Selenium binding protein (SBD1) in Chlamydomonas reinhardtii

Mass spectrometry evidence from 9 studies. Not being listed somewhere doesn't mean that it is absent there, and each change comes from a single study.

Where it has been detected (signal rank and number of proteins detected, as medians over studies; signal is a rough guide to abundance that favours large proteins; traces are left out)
cultured cells [rank 540 of 2000 (7 studies, 470 to 780)]

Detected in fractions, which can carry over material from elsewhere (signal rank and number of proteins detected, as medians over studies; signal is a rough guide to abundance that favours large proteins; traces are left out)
cultured cells, culture medium [rank 100 of 690 (1 study)]
flagella, membrane and matrix [rank 140 of 560 (1 study)]